**MET22 – 3'(2'),5'-bisphosphate nucleotidase, Saccharomyces cerevisiae [P32179]**

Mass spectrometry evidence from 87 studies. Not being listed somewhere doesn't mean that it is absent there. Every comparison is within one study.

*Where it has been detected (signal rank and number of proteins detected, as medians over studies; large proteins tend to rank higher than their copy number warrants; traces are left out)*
  cultured cells: #760 of 3000 (81 studies, middle half 500 to 1100)
  colonies: #1500 of 2500 (1 study)
  meiotic cells: #1700 of 2600 (1 study)

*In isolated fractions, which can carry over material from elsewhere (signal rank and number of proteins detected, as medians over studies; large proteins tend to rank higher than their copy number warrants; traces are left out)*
  cultured cells, soluble fraction: #520 of 2700 (2 studies, 500 to 530)
  cultured cells, cytosol: #680 of 2600 (1 study)

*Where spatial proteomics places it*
  cytosol: yeast cells

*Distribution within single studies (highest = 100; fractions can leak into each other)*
  fractions of cultured cells: whole 100, ER membranes, Rtn1 immunoisolation 16, crude membranes 12, carbonate-washed membranes 6
  fractions of cultured cells: 50 kDa filter retentate 100, 30 kDa filter retentate 92, 100 kDa filter retentate 37
  fractions of cultured cells: cytosol 100, 3,000 g pellet 26, 12,000 g pellet 22, 6,000 g pellet 21, down to 78,000 g pellet 2

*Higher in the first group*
  Saccharomyces cerevisiae P1 strain colonies grown 4 days on GMA medium | whi2 deletion vs wild type | 1.6× (n=3)
  Saccharomyces cerevisiae P1 strain colonies grown 4 days on GMA medium | psr1 psr2 double deletion vs wild type | 1.6× (n=3)
  Saccharomyces cerevisiae cells | 37 °C for 60 min vs 25 °C, Hsf1-depleted Msn2/4-deleted cells | 3× (n=3)
  Saccharomyces cerevisiae cells | Hsf1 depletion with Msn2/Msn4 deletion vs wild type, at 37 °C for 60 min | 7× (n=3)
  Saccharomyces cerevisiae cells | Hsf1 depletion with Msn2/Msn4 deletion vs wild type, at 42 °C for 60 min | 1.5× (n=3)
  clarified lysate of Saccharomyces cerevisiae BY4742 cells from log-phase culture | desiccated and rehydrated soluble fraction vs total lysate | 2× (n=3)
  haploid Saccharomyces cerevisiae cells grown in SCD medium | prior heat shock vs no heat shock, 1 h glucose starvation | 2× (n=4)
  haploid Saccharomyces cerevisiae cells grown in SCD medium | prior heat shock vs no heat shock, 20 h glucose starvation | 1.7× (n=4)

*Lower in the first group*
  Saccharomyces cerevisiae cells | 37 °C for 60 min vs 25 °C, wild type | 3.7× (n=3)
  sucrose gradient fractions of formaldehyde-crosslinked cytoplasmic extracts from Saccharomyces cerevisiae BY4741 cells | 0.45 mM H2O2 (15 min) vs untreated, monosome fraction | 3× (n=4)
  Saccharomyces cerevisiae BY4741 yeast cells | spe1 deletion vs wild type, both under 6 h nitrogen starvation | 1.7× (n=4)
  Saccharomyces cerevisiae BY4741 cells grown in YPD | 41°C for 4 h vs 25°C, in wild-type | 1.7× (n=3)
  Saccharomyces cerevisiae cells | ethanol vs glucose as carbon source, wild type | 2.1× (n=4)
  whole cells of Saccharomyces cerevisiae strain BY4741 | oleate vs glucose as carbon source | 2.8× (n=4)

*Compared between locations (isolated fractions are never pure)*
  Saccharomyces cerevisiae cells expressing Elo3 bait grown in SCD complete medium | Elo3-isolated ER membranes vs whole cell lysate | 3.1× lower (n=3)
  Saccharomyces cerevisiae cells expressing Rtn1 bait grown in SCD complete medium | Rtn1-isolated ER membranes vs whole cell lysate | 3.6× lower (n=3)